# Toxoplasma gondii TGGT1_278870 (myosin F) [S7UZI5]

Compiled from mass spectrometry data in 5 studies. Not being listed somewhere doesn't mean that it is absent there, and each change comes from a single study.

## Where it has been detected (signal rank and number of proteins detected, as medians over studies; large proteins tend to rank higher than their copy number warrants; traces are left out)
  tachyzoites: no. 230 of 4400 (3 studies, 58 to 280)
  cultured cells: no. 250 of 2600 (1 study)

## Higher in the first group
  Toxoplasma gondii infection vs uninfected [cultured human cells]: quantified only in infected (n=6)